## Haemonchus contortus extracellular vesicles compared with whole adult worms

Adult barber's pole worms were kept in culture, and the vesicles they released into the medium were purified and compared with somatic lysates of adult worms. This shows which proteins are packaged into or carried with the vesicles relative to the body as a whole. The two materials differ greatly in composition, so the comparison reflects enrichment rather than regulation.

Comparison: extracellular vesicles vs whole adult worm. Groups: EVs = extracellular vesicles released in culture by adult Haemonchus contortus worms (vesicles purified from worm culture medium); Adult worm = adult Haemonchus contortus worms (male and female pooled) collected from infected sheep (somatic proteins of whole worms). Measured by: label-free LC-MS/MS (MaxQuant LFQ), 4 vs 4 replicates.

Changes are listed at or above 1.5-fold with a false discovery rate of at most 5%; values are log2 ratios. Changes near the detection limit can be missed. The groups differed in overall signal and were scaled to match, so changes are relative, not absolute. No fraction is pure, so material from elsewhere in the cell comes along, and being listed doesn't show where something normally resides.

Of 493 proteins tested, 250 were higher and 145 lower in “EVs” than in “Adult worm”.

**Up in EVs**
id	protein_name	log2_ratio	replicates_agreeing
HCON_00110140	and Peptidase M13 domain containing protein	+10.0	4/4
HCON_00185730	protein product	+8.7	4/4
HCON_00094190	protein product, partial	+7.6	4/4
HCON_00006340	C1A domain containing protein	+7.6	4/4
HCON_00006130	C1A domain containing protein	+7.5	4/4
HCON_00153230	protease precursor	+7.3	4/4
HCON_00126490	zinc metallopeptidase	+7.3	4/4
HCON_00005410	C1A domain containing protein	+6.8	4/4
HCON_00157190	domain containing protein	+6.6	4/4
HCON_00087670	head and IQ calmodulin-binding region and Myosin tail 2 domain containing protein	+6.3	4/4
HCON_00074520	B domain containing protein	+6.3	4/4
HCON_00061325	protein product	+6.3	4/4
HCON_00047830	zinc metallopeptidase, partial	+6.2	4/4
HCON_00054660	acid phosphatase domain containing protein	+6.2	4/4
HCON_00045040	of unknown function DUF6 domain containing protein	+6.0	4/4
HCON_00046840	interferon inducible lysosomal thiol reductase GILT domain containing protein	+5.9	4/4
HCON_00061320	gut membrane polyprotein	+5.9	4/4
HCON_00022430	domain containing protein	+5.7	4/4
HCON_00153260	and Peptidase A1 domain containing protein	+5.7	4/4
HCON_00005970	C1A domain containing protein	+5.7	4/4
HCON_00156270	aminopeptidase H11-4, isoform 4	+5.5	4/4
HCON_00193820	C1A domain containing protein	+5.5	4/4
HCON_00156280		+5.5	4/4
HCON_00047720	zinc metallopeptidase precursor	+5.5	4/4
HCON_00035950	interferon inducible lysosomal thiol reductase GILT domain containing protein	+5.4	4/4
HCON_00126500	zinc metallopeptidase, partial	+5.4	4/4
HCON_00078690	domain containing protein	+5.3	4/4
HCON_00156230	aminopeptidase	+5.3	4/4
HCON_00005880	C1A domain containing protein	+5.2	4/4
HCON_00005910	C1A domain containing protein	+5.2	4/4
HCON_00152610	inhibitor I25 domain containing protein	+5.0	4/4
HCON_00156285	aminopeptidase	+5.0	4/4
HCON_00086310	protein product	+5.0	4/4
HCON_00005670	C1A domain containing protein	+4.9	4/4
HCON_00093255	prolyl carboxypeptidase 2	+4.9	4/4
HCON_00011110	15 kDa excretory/secretory protein	+4.9	4/4
HCON_00093250	prolyl carboxypeptidase 2	+4.8	4/4
HCON_00005820	proteinase, partial	+4.7	4/4
HCON_00156240	M1 domain containing protein	+4.7	4/4
HCON_00190190	protein product	+4.7	4/4
HCON_00193810	C1A domain containing protein	+4.6	4/4
HCON_00193840	C1A domain containing protein	+4.6	4/4
HCON_00005480	Cathepsin B-like cysteine proteinase 1	+4.6	4/4
HCON_00006090	C1A domain containing protein	+4.5	4/4
HCON_00060760	protein product	+4.4	2/2
HCON_00005955	C1A domain containing protein	+4.4	4/4
HCON_00005660	C1A domain containing protein	+4.4	4/4
HCON_00093210	prolyl carboxypeptidase 1	+4.3	4/4
HCON_00001980	protein domain containing protein	+4.3	4/4
HCON_00060770	protein product	+4.2	4/4
HCON_00004450	protein product, partial	+4.1	4/4
HCON_00005860	C1A domain containing protein	+4.0	4/4
HCON_00025440		+3.8	4/4
HCON_00139960	attachment protein domain containing protein	+3.7	4/4
HCON_00005900	C1A domain containing protein	+3.7	4/4
HCON_00005490	C1A domain containing protein	+3.6	4/4
HCON_00105480	ZC410.5, isoform a	+3.6	4/4
HCON_00118710	phosphotyrosine-binding and Variant SH3 domain containing protein	+3.6	4/4
HCON_00005980	C1A domain containing protein	+3.6	4/4
HCON_00006930	protein product	+3.6	4/4
HCON_00006190	C1A domain containing protein	+3.6	4/4
HCON_00101255	protein product	+3.5	4/4
HCON_00005870	C1A domain containing protein	+3.5	4/4
HCON_00005840	C1A domain containing protein	+3.4	4/4
HCON_00152620	inhibitor I25 domain containing protein	+3.3	4/4
HCON_00005380	C1A domain containing protein	+3.2	4/4
HCON_00025500	ion-channel ligand-binding and Neurotransmitter-gated ion-channel transmembrane region domain containing protein	+3.2	4/4
HCON_00136550	protein CBG02857	+3.2	4/4
HCON_00047370	type B domain containing protein	+3.2	4/4
HCON_00127690	nucleotide binding protein (G-protein) domain containing protein	+3.1	4/4
HCON_00006140	C1A domain containing protein	+2.9	4/4
HCON_00068690	protein CBG13227	+2.7	4/4
HCON_00005830	C1A domain containing protein	+2.7	4/4
HCON_00085020	domain containing protein	+2.6	4/4
HCON_00064370	domain containing protein	+2.6	4/4
HCON_00116270	domain containing protein	+2.5	4/4
HCON_00005930	C1A domain containing protein	+2.3	4/4
HCON_00099090	protein product	+2.3	4/4
HCON_00006210	C1A domain containing protein	+2.2	4/4
HCON_00027320	protein product	+2.2	4/4
HCON_00005850	C1A domain containing protein	+2.1	4/4
HCON_00037370	protein CBG15758	+2.1	3/3
HCON_00065630	domain containing protein	+2.0	4/4
HCON_00067670		+2.0	4/4
HCON_00004780	domain containing protein	+2.0	4/4
HCON_00134410	domain containing protein	+1.9	2/2
HCON_00112730	C and C2 calcium-dependent membrane targeting domain containing protein	+1.9	4/4
HCON_00044480	domain containing protein	+1.8	4/4
HCON_00071310	domain containing protein	+1.8	4/4
HCON_00014510	domain containing protein	+1.8	4/4
HCON_00150945	protein product	+1.7	4/4
HCON_00005800	C1A domain containing protein	+1.6	4/4
HCON_00015530	domain containing protein	+1.6	4/4
HCON_00084540	protein product	+1.6	2/2
HCON_00011390	kinase domain containing protein	+1.5	3/3
HCON_00185220	domain containing protein	+1.5	4/4
HCON_00101940	pyridine nucleotide-disulphide oxidoreductase and Pyridine nucleotide-disulphide oxidoreductase domain containing protein	+1.5	4/4
HCON_00022270	domain containing protein	+1.5	4/4
HCON_00122680	protein CBG03167	+1.5	4/4
HCON_00143120	domain containing protein	+1.4	4/4
HCON_00153740	domain containing protein	+1.4	4/4
HCON_00013240	SH3 domain protein	+1.4	4/4
HCON_00125370		+1.4	4/4
HCON_00103865	protein CBG13962	+1.3	4/4
HCON_00068030	domain containing protein	+1.3	4/4
HCON_00047200	domain containing protein	+1.2	4/4
HCON_00001500	domain containing protein, partial	+1.2	4/4
HCON_00127540	protein product	+1.2	4/4
HCON_00187510	domain containing protein	+1.2	4/4
HCON_00125930	acid permease-associated region domain containing protein	+1.2	4/4
HCON_00039040	protein L35Ae domain containing protein	+1.2	4/4
HCON_00053490	protein product	+1.1	4/4
HCON_00127680	UDP-glucosyltransferase domain containing protein	+1.1	2/2
HCON_00194190	protein product	+1.1	4/4
HCON_00056570	S-transferase domain containing protein	+1.1	4/4
HCON_00185560	M20 domain containing protein	+1.1	4/4
HCON_00026960	protein product	+1.1	4/4
HCON_00104060	dehydrogenase GMP reductase and Cystathionine beta-synthase domain containing protein	+1.1	4/4
HCON_00167500	acid phosphatase domain containing protein	+1.1	4/4
HCON_00159120	domain containing protein	+1.1	4/4
HCON_00072140	epimerase dehydratase domain containing protein	+1.0	3/3
HCON_00065470	protein product	+1.0	4/4
HCON_00115770	domain containing protein	+1.0	4/4
HCON_00031110	M24B and Peptidase M24 domain containing protein	+1.0	4/4
HCON_00091750	domain containing protein	+1.0	2/2
HCON_00024570	protein L37ae domain containing protein	+1.0	2/2
HCON_00048680	[Haemonchus contortus]	+1.0	4/4
HCON_00166570	membrane glycoprotein (Lamp) CD68 domain containing protein	+0.9	3/3
HCON_00118750	Sec61 SecY and SecY protein domain containing protein	+0.9	4/4
HCON_00052190	hydrolase domain containing protein	+0.9	4/4
HCON_00108430	domain containing protein	+0.8	4/4
HCON_00079480	Homology and Ribosomal protein S3 domain containing protein	+0.8	4/4
HCON_00119540	domain containing protein	+0.8	4/4
HCON_00085640	synthesis factor and Translation elongation factor EFTu EF1A domain containing protein	+0.7	4/4
HCON_00189410	domain containing protein	+0.7	4/4
HCON_00096060	protein product	+0.7	2/2
HCON_00072850	stage specific protein 2	+0.7	4/4
HCON_00012090	protein product	+0.7	4/4
HCON_00096040	protein product	+0.6	4/4
HCON_00188550	transport protein and Vitellinogen and von Willebrand factor domain containing protein	+0.6	4/4

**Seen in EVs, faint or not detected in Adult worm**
id	description	replicates_detected
HCON_00006450	C1A domain containing protein	4/4
HCON_00185720	protein product	4/4
HCON_00177990	Willebrand factor and C-type lectin domain containing protein	4/4
HCON_00169590	acid transporter domain containing protein	4/4
HCON_00037330	DNA polymerase (reverse transcriptase) and Integrase domain containing protein	4/4
HCON_00189310	protein product	4/4
HCON_00052800	A1 domain containing protein	4/4
HCON_00088645	Willebrand factor and C-type lectin domain containing protein	4/4
HCON_00052830	A1 domain containing protein	4/4
HCON_00153430	allergen/ancylostoma secreted protein-like	4/4
HCON_00178010	Willebrand factor and C-type lectin domain containing protein	4/4
HCON_00151760	allergen/ancylostoma secreted protein-like	4/4
HCON_00006250	C1A domain containing protein	4/4
HCON_00084370	protein CBG00470	4/4
HCON_00012970	protein CBG17315, partial	4/4
HCON_00193170	A1 domain containing protein	4/4
HCON_00006080	C1A domain containing protein	4/4
HCON_00052780	A1 domain containing protein	4/4
HCON_00111060	C01B10.6, isoform a	4/4
HCON_00088646	Willebrand factor and C-type lectin domain containing protein	4/4
HCON_00040180	stage specific protein 1	4/4
HCON_00048730	protein CBG03045	4/4
HCON_00005920	C1A domain containing protein	4/4
HCON_00148100	protein product	4/4
HCON_00099300	domain containing protein, partial	4/4
HCON_00126620	of unknown function DUF895 domain containing protein	4/4
HCON_00152680	allergen/ancylostoma secreted protein-like	4/4
HCON_00143920	secretory protein precursor	4/4
HCON_00066000	Extracellular superoxide dismutase	4/4
HCON_00103670	protein product	4/4
HCON_00100790	of unknown function DUF148 domain containing protein	4/4
HCON_00052840	A1 domain containing protein	4/4
HCON_00052770	A1 domain containing protein	4/4
HCON_00052880	A1 domain containing protein	4/4
HCON_00190350	facilitator superfamily MFS-1 domain containing protein	4/4
HCON_00054650	acid phosphatase domain containing protein	4/4
HCON_00105700	Y37D8A.19, partial	4/4
HCON_00186360	protein product	4/4
HCON_00125170	protein product	4/4
HCON_00091730	and Target SNARE coiled-coil region domain containing protein	4/4
HCON_00148510	extracellular domain containing protein	4/4
HCON_00088580	protein product	4/4
HCON_00038180	briggsae CBR-LYS-6.1 protein	4/4
HCON_00039200	of unknown function DB domain containing protein	4/4
HCON_00192680	extracellular domain containing protein	4/4
HCON_00126040	substrate solute carrier domain containing protein	4/4
HCON_00059320	ERS1p repeat domain containing protein	4/4
HCON_00156250	[Haemonchus contortus]	4/4
HCON_00185070	protein product	4/4
HCON_00125175	protein product	4/4
HCON_00100800	of unknown function DUF148 domain containing protein	4/4
HCON_00126610	protein product	4/4
HCON_00127030	of unknown function DUF284 domain containing protein	4/4
HCON_00099480	of unknown function DUF148 domain containing protein	4/4
HCON_00152200	A1 domain containing protein	4/4
HCON_00192020	C1A domain containing protein	4/4
HCON_00068210	peroxidase and Ferric reductase transmembrane component and FAD-binding 8 and Ferric reductase domain containing protein	4/4
HCON_00085060	domain containing protein	4/4
HCON_00044970	of unknown function DUF1261 domain containing protein	4/4
HCON_00041530	protein product	4/4
HCON_00089620	protein product	4/4
HCON_00022435	domain containing protein	4/4
HCON_00099460	lectin and von Willebrand factor domain containing protein	4/4
HCON_00130850		4/4
HCON_00186700	M13 domain containing protein	4/4
HCON_00086320	protein product	4/4
HCON_00150150	VAP-1, isoform b	4/4
HCON_00156400	A1 domain containing protein	4/4
HCON_00159020	D Transphosphatidylase and Phospholipase D viral envelope domain containing protein	4/4
HCON_00013945	binding protein domain containing protein	4/4
HCON_00191960		4/4
HCON_00041190	hydrolase domain containing protein	4/4
HCON_00053580	Y17G7B.23, isoform b	4/4
HCON_00065090	protein product	4/4
HCON_00114100	phosphorylase domain containing protein	4/4
HCON_00083770	oxidase maturation factor domain containing protein	4/4
HCON_00073940	protein product	4/4
HCON_00100510	extracellular domain containing protein, partial	4/4
HCON_00116040	of unknown function DUF1261 domain containing protein	4/4
HCON_00194170	substrate transporter domain containing protein	4/4
HCON_00098390	of unknown function DUF148 domain containing protein	4/4
HCON_00184960	protein HCOI_00842700	4/4
HCON_00061770	protein product	4/4
HCON_00161320	protein product	4/4
HCON_00097550	DRAM Sfk1 domain containing protein	4/4
HCON_00156530		4/4
HCON_00006320	C1A domain containing protein	4/4
HCON_00008840	domain containing protein	4/4
HCON_00064700	acid transporter domain containing protein	4/4
HCON_00124950	ShK toxin domain containing protein	4/4
HCON_00088600	lectin domain containing protein	4/4
HCON_00193830	C1A domain containing protein	4/4
HCON_00151010	domain containing protein	4/4
HCON_00021880	of unknown function DUF1261 domain containing protein	4/4
HCON_00018240	facilitator superfamily MFS-1 domain containing protein	4/4
HCON_00106320	protein product	4/4
HCON_00022130	assigned gene name protein 40	4/4
HCON_00049590	protein CBG12673	4/4
HCON_00130060	protein product, partial	4/4
HCON_00006180	C1A domain containing protein	4/4
HCON_00187360	protein product	4/4
HCON_00101590	M12A domain containing protein	4/4
HCON_00022420	domain containing protein	4/4
HCON_00047380	protein 1	4/4
HCON_00123080	protein product	4/4
HCON_00110560	protein product, partial	4/4
HCON_00158440	protein product	4/4
HCON_00060860	enzyme domain containing protein	4/4
HCON_00134820	and SGS domain containing protein	4/4
HCON_00193210	hydrolase domain containing protein	4/4

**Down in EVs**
gene_or_accession	name	log2_ratio	replicates_agreeing
HCON_00055920	protein product	-9.0	4/4
HCON_00149900	protein product	-8.6	4/4
HCON_00186610	protein product	-8.2	4/4
HCON_00160690	[Haemonchus contortus]	-8.1	2/2
HCON_00055400	and Myosin head and Myosin tail domain containing protein	-8.1	3/3
HCON_00092810	fatty acid retinoid binding domain containing protein	-8.0	4/4
HCON_00071230	mutase and Cobalamin (vitamin B12)-binding domain containing protein	-7.6	4/4
HCON_00074340	[Haemonchus contortus]	-6.8	3/3
HCON_00134740	synthetase domain containing protein	-6.7	2/2
HCON_00069050	M16 domain containing protein	-6.4	4/4
HCON_00092780	fatty acid retinoid binding domain containing protein	-6.4	3/3
HCON_00134380	domain containing protein	-6.1	2/2
HCON_00070540	class-III domain containing protein	-6.0	2/2
HCON_00021540	domain containing protein	-6.0	3/3
HCON_00134390	domain containing protein	-5.8	4/4
HCON_00138170	protein product	-5.7	3/3
HCON_00083280	hydroxymethyltransferase domain containing protein	-5.6	3/3
HCON_00052360	hydrolase transferase domain containing protein	-5.5	4/4
HCON_00128000	of unknown function DUF148 domain containing protein	-5.4	3/3
HCON_00194030	protein product	-5.3	4/4
HCON_00135010	calnexin domain containing protein	-5.2	2/2
HCON_00099040	assembly protein (NAP) domain containing protein	-5.1	4/4
HCON_00023530	PQN-52, isoform c	-5.1	3/3
HCON_00187120	hand domain containing protein	-5.0	2/2
HCON_00056540	S-transferase domain containing protein	-5.0	4/4
HCON_00164040	I-set domain containing protein	-4.9	4/4
HCON_00120120	pyridine nucleotide-disulphide oxidoreductase and Pyridine nucleotide-disulphide oxidoreductase domain containing protein	-4.7	4/4
HCON_00164340	protein product	-4.6	4/4
HCON_00140620	lipoyl attachment and 2-oxoacid dehydrogenase acyltransferase domain containing protein	-4.5	4/4
HCON_00026170	domain containing protein	-4.5	4/4
HCON_00186980	shock protein Hsp20 domain containing protein	-4.4	2/2
HCON_00134300	domain containing protein	-4.3	4/4
HCON_00092800	fatty acid retinoid binding domain containing protein	-4.3	4/4
HCON_00029750	actin-binding domain containing protein	-4.3	3/3
HCON_00134220	actin-binding and Spectrin repeat and Pleckstrin homology domain containing protein	-4.2	4/4
HCON_00042350	dehydrogenase domain containing protein	-4.2	3/3
HCON_00007790	shock protein Hsp20 domain containing protein	-4.2	4/4
HCON_00189950	protein product	-4.0	4/4
HCON_00025980	hydrolase and Clathrin adaptor domain containing protein	-4.0	4/4
HCON_00008830	protein product	-3.9	3/3
HCON_00063670	enzyme domain containing protein	-3.8	4/4
HCON_00036210	domain containing protein	-3.8	3/3
HCON_00112110	region and Heat shock protein Hsp90 domain containing protein, partial	-3.7	4/4
HCON_00036850	protein product	-3.7	4/4
HCON_00053830	domain containing protein	-3.7	3/3
HCON_00093830	1 precursor	-3.7	4/4
HCON_00035290	Homology domain containing protein	-3.6	3/3
HCON_00002890	substrate solute carrier domain containing protein	-3.5	4/4
HCON_00096710	shock protein 70 domain containing protein	-3.5	4/4
HCON_00169150	acid-binding protein 3	-3.4	4/4
HCON_00192260	protein product	-3.4	2/2
HCON_00063090	and Cell division protein 48 and Vps4 oligomerisation domain containing protein	-3.4	4/4
HCON_00081890	synthase domain containing protein	-3.4	2/2
HCON_00071280	protein PEBP domain containing protein	-3.4	4/4
HCON_00186530	protein product	-3.4	4/4
HCON_00094870	Cpn60 TCP-1 domain containing protein	-3.3	3/3
HCON_00138530	I-set and Protein of unknown function DUF1136 domain containing protein, partial	-3.2	4/4
HCON_00035130	malate dehydrogenase domain containing protein	-3.2	4/4
HCON_00025230	PGAM and Metalloenzyme domain containing protein	-3.2	4/4
HCON_00020620	iron superoxide dismutase domain containing protein	-3.2	2/2
HCON_00125640	domain containing protein	-3.2	4/4
HCON_00014070	protein S6e domain containing protein	-3.2	4/4
HCON_00080750	Cpn60 TCP-1 domain containing protein	-3.0	4/4
HCON_00098180	anhydrase domain containing protein	-3.0	3/3
HCON_00186890	shock protein 20	-2.9	4/4
HCON_00165270	phosphotransferase domain containing protein	-2.9	4/4
HCON_00112720	protein product	-2.9	4/4
HCON_00004060	Dicer protein and Stem cell self-renewal protein Piwi domain containing protein	-2.8	3/3
HCON_00134490	protein product	-2.8	4/4
HCON_00116280	recognition motif and Polyadenylate-binding protein Hyperplastic disc protein domain containing protein	-2.8	3/3
HCON_00101300	domain containing protein	-2.8	4/4
HCON_00122890	and EGF and Laminin G and GPCR domain containing protein	-2.8	2/2
HCON_00189960	domain containing protein	-2.7	4/4
HCON_00004020	protein product	-2.7	4/4
HCON_00184680	filament domain containing protein	-2.5	3/3
HCON_00135710	epimerase dehydratase domain containing protein	-2.5	4/4
HCON_00068130	carboxykinase domain containing protein	-2.3	4/4
HCON_00188140	protein product	-2.3	2/2
HCON_00135050	protein product	-2.3	4/4
HCON_00013470		-2.3	4/4
HCON_00021850	isomerase (PGI) domain containing protein	-2.3	4/4
HCON_00051830	domain containing protein	-2.2	4/4
HCON_00136510		-2.2	4/4
HCON_00184615	binding protein domain containing protein	-2.2	3/3
HCON_00166300	protein L18 L5 domain containing protein	-2.2	4/4
HCON_00027910	keto reductase domain containing protein	-2.2	3/3
HCON_00081640	substrate solute carrier domain containing protein	-2.2	4/4
HCON_00041070	Cpn60 TCP-1 domain containing protein	-2.1	2/2
HCON_00132990	dependent oxidoreductase domain containing protein	-2.1	4/4
HCON_00027690	dehydrogenase reductase SDR domain containing protein	-2.0	2/2
HCON_00010370	protein S10 domain containing protein	-2.0	4/4
HCON_00040700	iron carrier domain containing protein	-1.9	4/4
HCON_00016640	protein product	-1.9	4/4
HCON_00109300	substrate solute carrier domain containing protein	-1.8	4/4
HCON_00166340	kinase domain containing protein	-1.8	4/4
HCON_00147420	S-transferase and Translation elongation factor EF1B domain containing protein	-1.7	4/4
HCON_00076810	RNA helicase domain containing protein	-1.7	4/4
HCON_00189600	shock protein 70 domain containing protein	-1.7	2/2
HCON_00065600	actin domain containing protein	-1.7	4/4
HCON_00105130	protein L34e domain containing protein	-1.7	4/4
HCON_00112180	substrate solute carrier domain containing protein	-1.6	4/4
HCON_00001410	diphosphate kinase domain containing protein	-1.6	4/4
HCON_00165430	protein product	-1.6	4/4
HCON_00136990	shock protein 90	-1.6	4/4
HCON_00058150	domain containing protein	-1.6	4/4
HCON_00128120	kinase domain containing protein	-1.6	4/4
HCON_00117720	protein product	-1.6	4/4
HCON_00095260	protein product	-1.5	4/4
HCON_00105200	dehydrogenase, partial	-1.5	4/4
HCON_00023020	I-set domain containing protein, partial	-1.5	2/2
HCON_00080290	biosynthesis domain containing protein	-1.5	3/3
HCON_00029310	protein L1 domain containing protein	-1.5	2/2
HCON_00136340	domain containing protein	-1.4	3/3
HCON_00076060	migration inhibitory factor domain containing protein	-1.4	4/4
HCON_00135061	protein product	-1.3	4/4
HCON_00035510	dehydrogenase cyclohydrolase domain containing protein	-1.3	3/3
HCON_00129900	domain containing protein	-1.3	2/2
HCON_00118740	protein S13 domain containing protein	-1.3	4/4
HCON_00104070	I domain containing protein	-1.2	4/4
HCON_00063590	of unknown function DUF2146 and Glyceraldehyde 3-phosphate dehydrogenase domain containing protein	-1.2	4/4
HCON_00005260	FtsZ domain containing protein	-1.2	4/4
HCON_00084440	protein product	-1.2	4/4
HCON_00172680	FtsZ domain containing protein	-1.1	4/4
HCON_00148660	transferase domain containing protein	-1.1	4/4
HCON_00115270	protein S24e domain containing protein	-1.1	3/3
HCON_00101310	transferase and Aldehyde dehydrogenase domain containing protein	-1.0	4/4
HCON_00167570	kinase domain containing protein	-1.0	4/4
HCON_00117750	protein product	-1.0	2/2
HCON_00137170	processing domain containing protein	-1.0	3/3
HCON_00012320	protein product	-1.0	4/4
HCON_00048020	isomerase	-0.9	4/4
HCON_00047700	and Translation elongation factor domain containing protein	-0.9	4/4
HCON_00119180	SAR superfamily domain containing protein	-0.9	3/3
HCON_00035280	inhibitor I33 domain containing protein	-0.8	4/4
HCON_00067090	lyase and Fumarase C domain containing protein	-0.8	4/4
HCON_00067680	inhibitor I8 domain containing protein	-0.8	3/3
HCON_00113630	protein L7Ae L30e S12e Gadd45 domain containing protein	-0.8	4/4
HCON_00028450	synthesis factor and Translation elongation factor EFTu EF1A domain containing protein	-0.7	4/4
HCON_00154460	protein L2 domain containing protein	-0.7	4/4
HCON_00192310	protein L36e domain containing protein	-0.7	4/4
HCON_00158480	malate dehydrogenase domain containing protein	-0.7	4/4
HCON_00011760	protein L14 domain containing protein	-0.7	4/4
HCON_00149170	ribonucleoprotein and Macrophage migration inhibitory factor domain containing protein	-0.7	4/4
HCON_00030130	protein product	-0.6	4/4
HCON_00034330	cis-trans isomerase domain containing protein	-0.6	4/4

Proteins higher in the vesicles are mostly peptidases, including M13 and zinc metallopeptidases, H11-type aminopeptidases, C1A cysteine proteases and aspartic A1 peptidases. Gamma-interferon-inducible lysosomal thiol reductase (GILT) domain proteins and allergen/Ancylostoma secreted protein-like proteins are also higher in vesicles. Proteins lower in vesicles include muscle myosin, fatty acid and retinol-binding proteins, methylmalonyl-CoA mutase, serine hydroxymethyltransferase, calnexin and glutathione S-transferase; proteins seen only in vesicles may simply fall below detection in the far more complex worm lysate.